EXOSC9, Exosome complex component RRP45 in Gallus gallus

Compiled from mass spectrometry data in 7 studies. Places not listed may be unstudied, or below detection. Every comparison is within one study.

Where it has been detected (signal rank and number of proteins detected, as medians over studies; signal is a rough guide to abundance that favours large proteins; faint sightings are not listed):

* DT40 cells	no. 1600 of 5100 (2 studies, 1300 to 1900)
* midbrain	no. 1900 of 5800 (1 study)
* bursa of Fabricius (Gallus gallus with Reticuloendotheliosis virus)	no. 2200 of 5600 (1 study)
* chondrogenic micromass culture	no. 2600 of 5900 (1 study)
* liver	no. 3600 of 5300 (1 study)

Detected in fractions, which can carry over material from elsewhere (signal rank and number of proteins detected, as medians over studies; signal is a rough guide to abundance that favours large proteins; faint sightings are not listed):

* DT40 cells, chromatin	no. 1200 of 5700 (1 study)

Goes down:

* chondrogenic micromass cultures from chicken embryonic limb bud chondroprogenitor cells | day 15 vs day 1 of chondrogenic culture | 1.6× (n=3)

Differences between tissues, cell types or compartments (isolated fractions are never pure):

* Gallus gallus embryo cells | migrasomes (collagen) vs cell body | 1.6× lower (n=3)
* Gallus gallus embryo cells | migrasomes (trypsin) vs cell body | 1.7× lower (n=2)